Rhizobium favelukesii 3-hydroxybutyryl-CoA dehydrogenase (hbdA)

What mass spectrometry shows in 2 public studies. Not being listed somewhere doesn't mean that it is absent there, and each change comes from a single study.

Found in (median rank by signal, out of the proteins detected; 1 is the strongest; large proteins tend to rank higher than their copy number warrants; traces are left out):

• cultured cells: rank 400 of 3300 (1 study)

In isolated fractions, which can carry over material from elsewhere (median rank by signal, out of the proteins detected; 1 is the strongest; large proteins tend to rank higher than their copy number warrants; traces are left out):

• cultured cells, membranes: rank 290 of 2800 (1 study)
• cultured cells, cytosol: rank 370 of 1800 (1 study)